== Rat cerebral cortex one day after transient middle cerebral artery occlusion versus sham ==

Rats underwent 2 h of middle cerebral artery occlusion, followed by 1 day of restored blood flow. This models ischemic stroke with reperfusion injury. Controls had sham surgery without occlusion. The right cortex from the damaged region was taken after saline perfusion and analysed by label-free LC-MS/MS of gel-sliced SDS-PAGE lanes.

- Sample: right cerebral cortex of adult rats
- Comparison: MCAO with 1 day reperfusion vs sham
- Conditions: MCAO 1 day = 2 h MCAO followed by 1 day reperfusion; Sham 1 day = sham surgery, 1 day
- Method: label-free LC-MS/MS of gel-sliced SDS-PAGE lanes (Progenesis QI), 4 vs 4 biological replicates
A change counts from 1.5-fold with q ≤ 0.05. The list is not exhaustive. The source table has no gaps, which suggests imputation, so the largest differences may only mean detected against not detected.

Of 3929 proteins compared, 40 were higher and 12 lower in “MCAO 1 day” than in “Sham 1 day”.

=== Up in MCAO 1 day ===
gene_or_accession,accession,name,fold,same_direction_in,q
Serpina3n,A0A0G2K9B1,"Serine (or cysteine) peptidase inhibitor, clade A (alpha-1 antiproteinase, antitrypsin), member 3J",13-fold,4/4,5e-05
Alb,A0A0G2JSH5,Albumin,9.9-fold,4/4,8e-05
S100a9,A0A0H2UHJ1,Protein S100-A9,8.5-fold,4/4,0.0007
Hp,A0A0H2UHM3,Haptoglobin,8-fold,4/4,0.0001
S100a8,P50115,Protein S100-A8,5.7-fold,4/4,0.03
Ttr,P02767,Transthyretin,4.8-fold,4/4,5e-05
Serpina1,A0A0G2JY31,Serpin family A member 1,4.8-fold,4/4,0.0002
Hpx,P20059,Hemopexin,4.7-fold,4/4,0.0006
Plec,P30427,Plectin,3.7-fold,4/4,0.04
A1m,Q63041,Alpha-1-macroglobulin,3.6-fold,4/4,0.005
Hspa1a,P0DMW0,Heat shock 70 kDa protein 1A,3.6-fold,4/4,0.02
Q7TP24,Q7TP24,Signal recognition particle receptor subunit beta,3.5-fold,4/4,0.0007
A0A0A0MXW9,A0A0A0MXW9,,3.5-fold,4/4,0.02
Serpinc1,Q5M7T5,Antithrombin-III,3-fold,4/4,0.0007
Fgb,P14480,Fibrinogen beta chain,2.9-fold,4/4,0.0007
Igh-1a,P20761,Ig gamma-2B chain C region,2.8-fold,4/4,0.008
Mug5,A0A0G2K926,Murinoglobulin 1 like 1,2.8-fold,4/4,0.02
ENSRNOG00000070169,A0A0G2JZW1,Ig-like domain-containing protein,2.7-fold,4/4,0.001
Crp,H6X2V3,Pentraxin family member,2.5-fold,4/4,0.01
Fga,P06399,Fibrinogen alpha chain,2.5-fold,4/4,0.03
Slc12a6,G3V6N7,"Solute carrier family 12, member 6",2.3-fold,4/4,0.0003
Kcna4,G3V6L7,Potassium voltage-gated channel subfamily A member 4,2.3-fold,4/4,0.03
Hmox1,P06762,Heme oxygenase 1,2.3-fold,4/4,0.02
A0A0G2K9P4,A0A0G2K9P4,,2.2-fold,4/4,0.02
Hspb1,P42930,Heat shock protein beta-1,2.2-fold,4/4,0.0009
Hsbp1,Q8K3X8,Heat shock factor-binding protein 1,2.2-fold,4/4,0.05
Lyz2,F1M8E9,lysozyme,2.2-fold,4/4,0.01
A2m,P06238,Alpha-2-macroglobulin,2.1-fold,4/4,0.02
Fgg,P02680,Fibrinogen gamma chain,2.1-fold,4/4,0.02
C3,P01026,Complement C3,2-fold,4/4,0.008
Serpinb1a,Q4G075,Leukocyte elastase inhibitor A,1.8-fold,4/4,0.05
Ctsc,P80067,Dipeptidyl peptidase 1,1.8-fold,4/4,0.03
A0A0G2JZ56,A0A0G2JZ56,,1.7-fold,4/4,0.04
Mapk14,G3V617,Mitogen-activated protein kinase 14,1.7-fold,4/4,0.02
A0A0G2K477,A0A0G2K477,,1.6-fold,4/4,0.02
Clic1,Q6MG61,Chloride intracellular channel protein 1,1.6-fold,4/4,0.04
Dip2b,A0A0G2JY22,Disco-interacting protein 2 homolog B,1.6-fold,4/4,0.03
Rpsa,P38983,Small ribosomal subunit protein uS2,1.6-fold,4/4,0.01
A0A0G2JYY8,A0A0G2JYY8,,1.5-fold,4/4,0.03
Pcna,P04961,Proliferating cell nuclear antigen,1.5-fold,4/4,0.04

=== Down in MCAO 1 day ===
gene,accession,protein_name,fold,same_direction_in,q
Tns1,F1LN42,Tensin 1,2.5-fold,4/4,0.02
Ppp1r12a,A0A0G2JWJ0,Protein phosphatase 1 regulatory subunit,2-fold,4/4,0.05
Cdkl5,E2E1S0,Cyclin-dependent kinase-like 5,1.8-fold,4/4,0.02
Map2,P15146,Microtubule-associated protein 2,1.8-fold,4/4,0.03
Atxn2,F1M049,Ataxin 2,1.7-fold,4/4,0.04
Rgs12,A0A0G2K326,Regulator of G-protein signaling 12,1.7-fold,4/4,0.04
Cracdl,D3ZBU7,CRACD like,1.7-fold,4/4,0.02
Camk4,P13234,Calcium/calmodulin-dependent protein kinase type IV,1.6-fold,4/4,0.03
Eif4g3,A0A0G2JY73,"Eukaryotic translation initiation factor 4 gamma, 3",1.6-fold,4/4,0.03
Arhgef12,A0A0G2K860,Rho guanine nucleotide exchange factor 12,1.6-fold,4/4,0.04
Rab11fip5,A0A0G2K1W1,Rab11 family-interacting protein 5,1.5-fold,4/4,0.04
Caskin1,Q8VHK2,Caskin-1,1.5-fold,4/4,0.02

Among the increases are plasma proteins (albumin, haptoglobin, hemopexin, fibrinogen chains, antithrombin-III, immunoglobulin), the neutrophil proteins S100-A8 and S100-A9, and stress-induced HSP70 (Hspa1a), heme oxygenase 1 and HSPB1. Because the brains were perfused, the plasma proteins most likely entered through a leaky blood–brain barrier. Dendritic MAP2 and CaMKIV are among the decreases, consistent with early neuronal damage.